Title: TRIB2 (Tribbles homolog 2), Homo sapiens

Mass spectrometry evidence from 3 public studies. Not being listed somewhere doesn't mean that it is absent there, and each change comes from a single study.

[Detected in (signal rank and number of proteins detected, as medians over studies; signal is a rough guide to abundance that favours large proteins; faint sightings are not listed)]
- MD55A3 cells | #3500 of 7700 (1 study)

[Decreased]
- human induced pluripotent stem cells 201B7 vs human dermal fibroblasts HDF1388 in culture | iPSC 201B7 vs parental dermal fibroblasts | quantified only in Fibroblasts (n=3)

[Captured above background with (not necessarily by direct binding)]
- anti-GFP pull-downs from human HEK293T cells transiently expressing GFP-fusion proteins | GFP-TRIB2 pull-down vs GFP alone | 260000× (n=3)